Glycine max LOC100800173 – K Homology domain-containing protein

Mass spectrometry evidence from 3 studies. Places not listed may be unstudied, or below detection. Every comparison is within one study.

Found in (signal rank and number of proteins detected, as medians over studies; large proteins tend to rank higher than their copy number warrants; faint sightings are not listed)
- radicle; rank 1800 of 3100 (1 study)
- leaf; rank 3400 of 7200 (1 study)
- root; rank 3400 of 5500 (1 study)

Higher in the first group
- 50 mM CaCl2 vs water, in radicles of germinating soybean seeds: 1.9-fold (n=3)